rbd-1, RBD (RNA binding domain) protein in Caenorhabditis elegans

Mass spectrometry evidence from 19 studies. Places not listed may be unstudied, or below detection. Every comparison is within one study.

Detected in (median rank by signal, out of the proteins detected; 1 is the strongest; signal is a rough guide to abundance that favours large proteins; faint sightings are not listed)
gonad	rank 520 of 2500 (1 study)
whole animal	rank 1300 of 5000 (3 studies, 1300 to 1700)
larva	rank 1100 of 3300 (1 study)
young adult	rank 1400 of 5200 (2 studies, 1200 to 1700)
dauer larva	rank 1800 of 3100 (1 study)
whole organism	rank 2100 of 4100 (6 studies, 1100 to 3100)
whole body	rank 2600 of 5100 (4 studies, 1900 to 2700)

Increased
L3 larvae (exiting dauer) vs dauer larvae, in whole daf-2(e1370) mutant Caenorhabditis elegans larvae: 3.9-fold (n=3)
ncl-1 RNAi vs control RNAi at adult day 2, in whole adult Caenorhabditis elegans worms fed E. coli HT115: 2.1-fold (n=5)
ncl-1 RNAi vs control RNAi at adult day 6, in whole adult Caenorhabditis elegans worms fed E. coli HT115: 3.1-fold (n=5)
ncl-1 RNAi vs control RNAi at adult day 12, in whole adult Caenorhabditis elegans worms fed E. coli HT115: 3.7-fold (n=5)

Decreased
added Hsp17 vs no added chaperone, in soluble fraction of lysate from non-synchronized hsp-17 deletion Caenorhabditis elegans heated at 37 °C: 2.1-fold (n=4)
day 5 vs day 1 of adulthood, wild type, in whole adult C. elegans worms: 1.8-fold (n=4)

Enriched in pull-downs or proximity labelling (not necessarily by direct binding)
unmodified C RNA bait vs beads only, in streptavidin bead pull-downs from gravid adult Caenorhabditis elegans lysate: quantified only in unmodified C (n=3)

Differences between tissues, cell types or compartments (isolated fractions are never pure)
gonad vs intestine, single-worm tissue, in Caenorhabditis elegans: quantified only in gonad, 1 worm (n=6)
gonad vs intestine, tissue pooled from five worms, in Caenorhabditis elegans: 11-fold higher (n=4)